**INTS12, Integrator complex subunit 12 in Gallus gallus [E1C843]**

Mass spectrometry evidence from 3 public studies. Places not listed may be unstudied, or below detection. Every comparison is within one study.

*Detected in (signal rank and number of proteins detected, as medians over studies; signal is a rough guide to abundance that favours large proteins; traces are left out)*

• bursa of Fabricius (Gallus gallus with Reticuloendotheliosis virus); #2100 of 5600 (1 study)
• DT40 cells; #2900 of 6100 (1 study)

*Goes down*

• day 6 vs day 1 of chondrogenic culture [chondrogenic micromass cultures from chicken embryonic limb bud chondroprogenitor cells]: 3-fold (n=3)